## Tetratricopeptide repeat domain 7A (TTC7A) in Sus scrofa

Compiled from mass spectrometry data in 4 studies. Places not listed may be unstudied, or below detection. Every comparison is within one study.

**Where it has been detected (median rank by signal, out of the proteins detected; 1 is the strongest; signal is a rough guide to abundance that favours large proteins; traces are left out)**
* granulosa cells | rank 51 of 3100 (1 study)
* anterior pituitary cells | rank 2000 of 6400 (1 study)
* endometrium | rank 2800 of 5100 (1 study)
* pancreatic ductal organoids | rank 5000 of 8300 (1 study)